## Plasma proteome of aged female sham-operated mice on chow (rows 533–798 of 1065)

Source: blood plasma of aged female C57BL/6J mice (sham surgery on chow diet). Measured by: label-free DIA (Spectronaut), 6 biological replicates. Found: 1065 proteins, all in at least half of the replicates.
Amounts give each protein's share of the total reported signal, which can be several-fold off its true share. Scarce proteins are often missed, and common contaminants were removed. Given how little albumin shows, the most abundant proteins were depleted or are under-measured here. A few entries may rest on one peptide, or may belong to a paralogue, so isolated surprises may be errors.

gene	protein_id	protein_name	amount (ppm)	detected_in
Fam20c	Q5MJS3	Extracellular serine/threonine protein kinase FAM20C	11	6/6
Adam10	O35598	Disintegrin and metalloproteinase domain-containing protein 10	11	6/6
Wdr1	O88342	WD repeat-containing protein 1	11	6/6
Oit3	Q8R4V5	Oncoprotein-induced transcript 3 protein	11	6/6
Enpep	P16406	Glutamyl aminopeptidase	11	6/6
P10404	P10404	MLV-related proviral Env polyprotein	11	6/6
Sftpb	P50405	Pulmonary surfactant-associated protein B	11	6/6
Isg15	Q64339	Ubiquitin-like protein ISG15	11	6/6
Cela3b	Q9CQ52	Chymotrypsin-like elastase family member 3B	11	6/6
Pgam1	Q9DBJ1	Phosphoglycerate mutase 1	10	6/6
Ppia	P17742	Peptidyl-prolyl cis-trans isomerase A	10	6/6
Tkt	P40142	Transketolase	10	6/6
Ighv9-4	A0A0A6YWH6	Immunoglobulin heavy variable 9-4	10	4/6
Nucb1	Q02819	Nucleobindin-1	10	6/6
Igkv5-43	A0A0B4J1J2	Immunoglobulin kappa chain variable 5-43	10	4/6
Lpl	P11152	Lipoprotein lipase	10	6/6
Adss2	P46664	Adenylosuccinate synthetase isozyme 2	10	6/6
Hexb	P20060	Beta-hexosaminidase subunit beta	10	6/6
Tuba1c	P68373	Tubulin alpha-1C chain	10	6/6
Actr3	Q99JY9	Actin-related protein 3	10	6/6
Ganab	Q8BHN3	Neutral alpha-glucosidase AB	10	6/6
Pigr	O70570	Polymeric immunoglobulin receptor	9.9	6/6
Naglu	O88325	Alpha-N-acetylglucosaminidase	9.9	6/6
Ptx3	P48759	Pentraxin-related protein PTX3	9.9	6/6
Lama1	P19137	Laminin subunit alpha-1	9.8	5/6
Hspa4	Q3U2G2	Heat shock 70 kDa protein 4	9.8	6/6
Pla1a	Q8VI78	Phospholipase A1 member A	9.8	6/6
Lap3	Q9CPY7	Cytosol aminopeptidase	9.7	6/6
Pvalb	P32848	Parvalbumin alpha	9.7	6/6
Spink1	P09036	Serine protease inhibitor Kazal-type 1	9.7	6/6
Guca2b	O09051	Guanylate cyclase activator 2B	9.5	6/6
Cd300lg	Q1ERP8	CMRF35-like molecule 9	9.5	6/6
Clca3a1	Q9QX15	Calcium-activated chloride channel regulator 3A-1	9.5	6/6
Ighv2-5	A0A075B5Q3	Immunoglobulin heavy variable 2-5	9.5	6/6
Plbd2	Q3TCN2	Putative phospholipase B-like 2	9.5	4/6
Vps35	Q9EQH3	Vacuolar protein sorting-associated protein 35	9.5	6/6
Reln	Q60841	Reelin	9.4	6/6
Col3a1	P08121	Collagen alpha-1(III) chain	9.4	6/6
Kdr	P35918	Vascular endothelial growth factor receptor 2	9.4	6/6
Nid1	P10493	Nidogen-1	9.3	6/6
Ptprf	A2A8L5	Receptor-type tyrosine-protein phosphatase F	9.3	6/6
Gmfg	Q9ERL7	Glia maturation factor gamma	9.3	6/6
Fgfr1	P16092	Fibroblast growth factor receptor 1	9.3	6/6
Ihh	P97812	Indian hedgehog protein	9.3	5/6
Pfn1	P62962	Profilin-1	9.2	6/6
Psmc5	P62196	26S proteasome regulatory subunit 8	9.2	5/6
Arhgdia	Q99PT1	Rho GDP-dissociation inhibitor 1	9.1	6/6
Plxnb2	B2RXS4	Plexin-B2	9.1	6/6
Col12a1	Q60847	Collagen alpha-1(XII) chain	9.1	6/6
Lman2	Q9DBH5	Vesicular integral-membrane protein VIP36	9	6/6
Gas6	Q61592	Growth arrest-specific protein 6	8.9	6/6
Chit1	Q9D7Q1	Chitotriosidase-1	8.9	6/6
Gclc	P97494	Glutamate--cysteine ligase catalytic subunit	8.9	6/6
Pnp	P23492	Purine nucleoside phosphorylase	8.8	6/6
Lcn2	P11672	Neutrophil gelatinase-associated lipocalin	8.8	6/6
Met	P16056	Hepatocyte growth factor receptor	8.7	6/6
Fstl1	Q62356	Follistatin-related protein 1	8.7	6/6
P4hb	P09103	Protein disulfide-isomerase	8.7	6/6
Eno1	P17182	Alpha-enolase	8.7	6/6
Pgp	Q8CHP8	Glycerol-3-phosphate phosphatase	8.7	6/6
Taldo1	Q93092	Transaldolase	8.5	6/6
Afg2a/Katnal2	Q3UMC0	ATPase family gene 2 protein homolog A	8.5	5/6
Eif4g1	Q6NZJ6	Eukaryotic translation initiation factor 4 gamma 1	8.5	6/6
Tnxb	E9Q2T3	Tenascin XB	8.5	6/6
Igkv4-50	A0A0B4J1J0	Immunoglobulin kappa variable 4-50	8.5	4/6
Pcdh12	O55134	Protocadherin-12	8.4	6/6
Fh	P97807	Fumarate hydratase, mitochondrial	8.4	6/6
Sri	Q6P069	Sorcin	8.4	6/6
Col11a2	Q64739	Collagen alpha-2(XI) chain	8.4	6/6
Sema4a	Q62178	Semaphorin-4A	8.4	6/6
Spp1	P10923	Osteopontin	8.4	6/6
Aldh1a1	P24549	Aldehyde dehydrogenase 1A1	8.4	6/6
Igkv1-117	A0A140T8M0	Immunoglobulin kappa variable 1-117	8.4	3/6
Chga	P26339	Chromogranin-A	8.3	6/6
S100a9	P31725	Protein S100-A9	8.3	6/6
Man2a2	Q8BRK9	Alpha-mannosidase 2x	8.3	6/6
C1qtnf9	Q4ZJN1	Complement C1q and tumor necrosis factor-related protein 9	8.3	6/6
Heph	Q9Z0Z4	Hephaestin	8.3	6/6
Treml1	Q8K558	Trem-like transcript 1 protein	8.2	6/6
Cdh17	Q9R100	Cadherin-17	8.2	6/6
Ang	P21570	Angiogenin	8.2	5/6
Ldhb	P16125	L-lactate dehydrogenase B chain	8.2	6/6
Mthfd1	Q922D8	C-1-tetrahydrofolate synthase, cytoplasmic	8.1	6/6
Angptl6	Q8R0Z6	Angiopoietin-related protein 6	8.1	6/6
Coro1a	O89053	Coronin-1A	8.1	6/6
Notch2	O35516	Neurogenic locus notch homolog protein 2	8.1	6/6
Calr	P14211	Calreticulin	8	6/6
Ctso	Q8BM88	Cathepsin O	8	4/6
Eif5a	P63242	Eukaryotic translation initiation factor 5A-1	8	6/6
Prl	P06879	Prolactin	8	6/6
Cdh2	P15116	Cadherin-2	8	6/6
Ckm	P07310	Creatine kinase M-type	8	6/6
Gltpd2	Q8K0R6	Glycolipid transfer protein domain-containing protein 2	8	6/6
Col18a1	P39061	Collagen alpha-1(XVIII) chain	8	6/6
Ighv1-37	A0A0A6YW32	Immunoglobulin heavy variable 1-37	7.9	3/6
Nectin1	Q9JKF6	Nectin-1	7.9	6/6
Asl	Q91YI0	Argininosuccinate lyase	7.8	6/6
Park7	Q99LX0	Parkinson disease protein 7 homolog	7.8	6/6
Klk1	P15947	Kallikrein-1	7.8	6/6
Cd109	Q8R422	CD109 antigen	7.8	6/6
Notch3	Q61982	Neurogenic locus notch homolog protein 3	7.8	6/6
Npepps	Q11011	Puromycin-sensitive aminopeptidase	7.8	4/6
Naprt	Q8CC86	Nicotinate phosphoribosyltransferase	7.8	5/6
Spint1	Q9R097	Kunitz-type protease inhibitor 1	7.7	6/6
Ighv1-52	A0A0A6YXC3	Immunoglobulin heavy variable 1-52	7.7	5/6
Fah	P35505	Fumarylacetoacetase	7.6	6/6
Heg1	E9Q7X6	Protein HEG homolog 1	7.6	6/6
Pdia3	P27773	Protein disulfide-isomerase A3	7.5	6/6
Atf6b	O35451	Cyclic AMP-dependent transcription factor ATF-6 beta	7.5	6/6
Dsc2	P55292	Desmocollin-2	7.5	6/6
Ighv1-76	A0A0B4J1N0	Immunoglobulin heavy variable 1-76	7.5	4/6
Igkv2-109	P03976	Ig kappa chain V-II region 17S29.1	7.5	5/6
Xdh	Q00519	Xanthine dehydrogenase/oxidase	7.5	6/6
Arg1	Q61176	Arginase-1	7.4	6/6
Timp2	P25785	Metalloproteinase inhibitor 2	7.4	6/6
Idh1	O88844	Isocitrate dehydrogenase [NADP] cytoplasmic	7.4	6/6
Farsb	Q9WUA2	Phenylalanine--tRNA ligase beta subunit	7.4	5/6
Selenbp1	P17563	Methanethiol oxidase	7.4	6/6
Eef1a1	P10126	Elongation factor 1-alpha 1	7.3	6/6
P01674	P01674	Ig kappa chain V-III region PC 2154	7.3	4/6
Cfl1	P18760	Cofilin-1	7.2	6/6
Dpep1	P31428	Dipeptidase 1	7.2	6/6
Pkhd1l1	Q80ZA4	Fibrocystin-L	7.1	6/6
Tmsb4x	P20065	Thymosin beta-4	7.1	6/6
Cd34	Q64314	Hematopoietic progenitor cell antigen CD34	7.1	6/6
Prap1	Q80XD8	Proline-rich acidic protein 1	7.1	6/6
Igfbp7	Q61581	Insulin-like growth factor-binding protein 7	7	6/6
Glo1	Q9CPU0	Lactoylglutathione lyase	7	6/6
Cgref1	Q8R1U2	Cell growth regulator with EF hand domain protein 1	6.9	6/6
Chst15	Q91XQ5	Carbohydrate sulfotransferase 15	6.9	6/6
Adamtsl2	Q7TSK7	ADAMTS-like protein 2	6.8	6/6
Dnpep	Q9Z2W0	Aspartyl aminopeptidase	6.7	6/6
Pnp2	Q9D8C9	Purine nucleoside phosphorylase	6.7	6/6
Retnla	Q9EP95	Resistin-like alpha	6.7	6/6
Anxa11	P97384	Annexin A11	6.6	5/6
Mmp19	Q9JHI0	Matrix metalloproteinase-19	6.6	6/6
Csf1	P07141	Macrophage colony-stimulating factor 1	6.6	6/6
Gpi	P06745	Glucose-6-phosphate isomerase	6.6	6/6
Isoc1	Q91V64	Isochorismatase domain-containing protein 1	6.5	5/6
Gstm1	P10649	Glutathione S-transferase Mu 1	6.5	6/6
Pla2g15	Q8VEB4	Lysosomal phospholipase A and acyltransferase	6.4	6/6
Hint1	P70349	Adenosine 5'-monophosphoramidase HINT1	6.4	6/6
Igkv6-14	A0A140T8P1	Immunoglobulin kappa variable 6-14	6.4	5/6
Hdac10	Q6P3E7	Polyamine deacetylase HDAC10	6.4	3/6
Tpp1	O89023	Tripeptidyl-peptidase 1	6.4	6/6
Ptprd	Q64487	Receptor-type tyrosine-protein phosphatase delta	6.4	6/6
Mpo	P11247	Myeloperoxidase	6.3	6/6
Lamb1	P02469	Laminin subunit beta-1	6.3	6/6
Myh9	Q8VDD5	Myosin-9	6.3	6/6
Pcolce	Q61398	Procollagen C-endopeptidase enhancer 1	6.3	6/6
Sema4b	Q62179	Semaphorin-4B	6.3	6/6
Adgrl4	Q923X1	Adhesion G protein-coupled receptor L4	6.3	6/6
Plek	Q9JHK5	Pleckstrin	6.1	5/6
Lag3	Q61790	Lymphocyte activation gene 3 protein	6.1	6/6
Ighv5-4	A0A075B5P9	Immunoglobulin heavy variable 5-4	6.1	5/6
Aldh9a1	Q9JLJ2	4-trimethylaminobutyraldehyde dehydrogenase	6.1	6/6
Camk2a/Camk2b	P11798	Calcium/calmodulin-dependent protein kinase type II subunit alpha	6.1	4/6
Lgals3bp	Q07797	Galectin-3-binding protein	6	6/6
Eef2	P58252	Elongation factor 2	6	6/6
St3gal6	Q8VIB3	Type 2 lactosamine alpha-2,3-sialyltransferase	5.9	6/6
Hspa13	Q8BM72	Heat shock 70 kDa protein 13	5.8	4/6
Xpo4	Q9ESJ0	Exportin-4	5.8	6/6
Chi3l1	Q61362	Chitinase-3-like protein 1	5.8	4/6
Ighv1-78	A0A075B674	Immunoglobulin heavy variable 1-78	5.8	4/6
Hexa	P29416	Beta-hexosaminidase subunit alpha	5.8	6/6
Sh3bgrl3	Q91VW3	SH3 domain-binding glutamic acid-rich-like protein 3	5.8	4/6
Cd177	Q8R2S8	CD177 antigen	5.8	6/6
Iglv2	P01728	Immunoglobulin lambda variable 2	5.7	6/6
Alox12	P39655	Polyunsaturated fatty acid lipoxygenase ALOX12	5.7	6/6
Neo1	P97798	Neogenin	5.7	6/6
Rab1a	P62821	Ras-related protein Rab-1A	5.6	6/6
Megf9	Q8BH27	Multiple epidermal growth factor-like domains protein 9	5.6	6/6
Trem2	Q99NH8	Triggering receptor expressed on myeloid cells 2	5.5	6/6
Bmp1	P98063	Bone morphogenetic protein 1	5.5	6/6
Dpt	Q9QZZ6	Dermatopontin	5.5	3/6
Rnf213	E9Q555	E3 ubiquitin-protein ligase RNF213	5.5	4/6
Rap1a	P62835	Ras-related protein Rap-1A	5.5	6/6
Osmr	O70458	Oncostatin-M-specific receptor subunit beta	5.5	6/6
Pgd	Q9DCD0	6-phosphogluconate dehydrogenase, decarboxylating	5.5	6/6
Axl	Q00993	Tyrosine-protein kinase receptor UFO	5.5	6/6
Chia	Q91XA9	Acidic mammalian chitinase	5.5	6/6
Gdi2	Q61598	Rab GDP dissociation inhibitor beta	5.4	6/6
Uroc1	Q8VC12	Urocanate hydratase	5.4	6/6
Ext1	P97464	Exostosin-1	5.4	6/6
Mgat5	Q8R4G6	Alpha-1,6-mannosylglycoprotein 6-beta-N-acetylglucosaminyltransferase A	5.4	6/6
Pf4	Q9Z126	Platelet factor 4	5.3	4/6
Ptk7	Q8BKG3	Inactive tyrosine-protein kinase 7	5.3	4/6
Pfkp	Q9WUA3	ATP-dependent 6-phosphofructokinase, platelet type	5.3	6/6
Glg1	Q61543	Golgi apparatus protein 1	5.3	6/6
Ighv1-22	A0A075B5U7	Immunoglobulin heavy variable 1-22	5.3	5/6
Cndp2	Q9D1A2	Cytosolic non-specific dipeptidase	5.2	6/6
Hsp90aa1	P07901	Heat shock protein HSP 90-alpha	5.2	6/6
Lamc1	F8VQJ3	Laminin subunit gamma-1	5.2	6/6
Adamts13	Q769J6	A disintegrin and metalloproteinase with thrombospondin motifs 13	5.2	6/6
Slit2	Q9R1B9	Slit homolog 2 protein	5.2	3/6
Plxnd1	Q3UH93	Plexin-D1	5.1	6/6
Hyal1	Q91ZJ9	Hyaluronidase-1	5.1	6/6
Bhmt	O35490	Betaine--homocysteine S-methyltransferase 1	5.1	4/6
Col6a3	E9PWQ3	Collagen alpha-3(VI) chain	5.1	6/6
Igkv2-137	P01630	Ig kappa chain V-II region 7S34.1	5.1	5/6
Islr	Q6GU68	Immunoglobulin superfamily containing leucine-rich repeat protein	5.1	6/6
Arsg	Q3TYD4	Arylsulfatase G	5	6/6
Aco2	Q99KI0	Aconitate hydratase, mitochondrial	5	6/6
Avp	P35455	Vasopressin-neurophysin 2-copeptin	5	6/6
Reg1	P43137	Lithostathine-1	5	6/6
Svep1	A2AVA0	Sushi, von Willebrand factor type A, EGF and pentraxin domain-containing protein 1	5	6/6
Fcmr	A1KXC4	Immunoglobulin mu Fc receptor	5	6/6
Robo4	Q8C310	Roundabout homolog 4	5	5/6
Podxl	Q9R0M4	Podocalyxin	4.9	6/6
Reg3b	P35230	Regenerating islet-derived protein 3-beta	4.9	3/6
Ly6d	P35459	Lymphocyte antigen 6D	4.9	5/6
Abracl	Q4KML4	Costars family protein ABRACL	4.9	4/6
Calm1/Calm2/Calm3	P0DP26	Calmodulin-1	4.9	5/6
Hyou1	Q9JKR6	Hypoxia up-regulated protein 1	4.8	6/6
Etfa	Q99LC5	Electron transfer flavoprotein subunit alpha, mitochondrial	4.8	6/6
Ybx3	Q9JKB3	Y-box-binding protein 3	4.8	3/6
Mmp8	O70138	Neutrophil collagenase	4.8	6/6
Pcsk5	Q04592	Proprotein convertase subtilisin/kexin type 5	4.8	6/6
Robo1	O89026	Roundabout homolog 1	4.8	6/6
F8	Q06194	Coagulation factor VIII	4.8	6/6
Tagln2	Q9WVA4	Transgelin-2	4.8	6/6
B3GNT2	Q9Z222	N-acetyllactosaminide beta-1,3-N-acetylglucosaminyltransferase 2	4.7	6/6
Igf2r	Q07113	Cation-independent mannose-6-phosphate receptor	4.7	6/6
Tsku	Q8CBR6	Tsukushi	4.7	6/6
Tubb1	A2AQ07	Tubulin beta-1 chain	4.7	4/6
Igkv14-100	A0A0G2JG36	Immunoglobulin kappa chain variable 14-100	4.6	4/6
Lama2	Q60675	Laminin subunit alpha-2	4.6	6/6
Hgd	O09173	Homogentisate 1,2-dioxygenase	4.6	6/6
Actr2	P61161	Actin-related protein 2	4.6	5/6
Gdi1	P50396	Rab GDP dissociation inhibitor alpha	4.6	5/6
Igfbp6	P47880	Insulin-like growth factor-binding protein 6	4.6	6/6
Hspa4l	P48722	Heat shock 70 kDa protein 4L	4.6	4/6
Ptges3	Q9R0Q7	Prostaglandin E synthase 3	4.5	3/6
Gstp1	P19157	Glutathione S-transferase P 1	4.5	6/6
Tgm2	P21981	Protein-glutamine gamma-glutamyltransferase 2	4.5	6/6
Lect2	A0A0R4J0R8	Leukocyte cell-derived chemotaxin-2	4.5	6/6
Cd300ld3	Q6SJQ5	CMRF35-like molecule 3	4.5	6/6
Dpp4	P28843	Dipeptidyl peptidase 4	4.5	4/6
Apeh	Q8R146	Acylamino-acid-releasing enzyme	4.4	5/6
Dbi	P31786	Acyl-CoA-binding protein	4.4	6/6
Tpm1	Q8BP43	Tropomyosin 1, alpha	4.3	4/6
Ptprb	A0A1W2P7W3	Receptor-type tyrosine-protein phosphatase beta	4.3	5/6
Tars1	Q9D0R2	Threonine--tRNA ligase 1, cytoplasmic	4.3	6/6
Ahcy	P50247	Adenosylhomocysteinase	4.3	6/6
Igkv12-41	P01635	Immunoglobulin kappa chain variable 12-41	4.3	3/6
Gpx4	O70325	Phospholipid hydroperoxide glutathione peroxidase GPX4	4.3	5/6
Capns1	O88456	Calpain small subunit 1	4.3	6/6
Gcnt2	Q6T5E4	Glucosaminyl (N-acetyl) transferase 2 (I blood group)	4.2	4/6
Cd163	Q2VLH6	Scavenger receptor cysteine-rich type 1 protein M130	4.2	6/6
Esd	Q9R0P3	S-formylglutathione hydrolase	4.2	6/6
Prdx6	Q6GT24	Peroxiredoxin-6	4.2	6/6
Rnh1	Q91VI7	Ribonuclease inhibitor	4.2	6/6
Pdcd6	P12815	Programmed cell death protein 6	4.1	6/6
Kctd12	Q6WVG3	BTB/POZ domain-containing protein KCTD12	4.1	5/6
Pld4	Q8BG07	5'-3' exonuclease PLD4	4.1	6/6
Lgals1	P16045	Galectin-1	4.1	5/6
Ca3	P16015	Carbonic anhydrase 3	4.1	6/6
Gpd1	P13707	Glycerol-3-phosphate dehydrogenase [NAD(+)], cytoplasmic	4.1	6/6
Qsox2	Q3TMX7	Sulfhydryl oxidase 2	4	6/6
Col6a2	Q02788	Collagen alpha-2(VI) chain	4	6/6
H2-Q8	P14430	H-2 class I histocompatibility antigen, Q8 alpha chain	4	4/6
Lta4h	P24527	Leukotriene A-4 hydrolase	4	6/6
Igfbp1	P47876	Insulin-like growth factor-binding protein 1	4	6/6
Dnase1	P49183	Deoxyribonuclease-1	3.9	6/6
Ighg1	A0A075B5P4	Immunoglobulin heavy constant gamma 1 (G1m marker)	3.9	6/6
Pam	P97467	Peptidyl-glycine alpha-amidating monooxygenase	3.9	6/6